Mus musculus H2-Ea H-2 class II histocompatibility antigen, E-D alpha chain [P01904]

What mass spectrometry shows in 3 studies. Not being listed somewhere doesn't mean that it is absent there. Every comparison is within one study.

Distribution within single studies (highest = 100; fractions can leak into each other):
- fractions of 4T1 cells: blebbisomes 100, large extracellular vesicles 1

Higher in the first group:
- phagosomes isolated from RAW264.7 mouse macrophages; IFN-γ activation vs resting: quantified only in IFN-γ (n=3)

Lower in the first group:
- back skin of adult mice; imiquimod with vehicle gel vs vehicle gel only: 1.6x (n=6)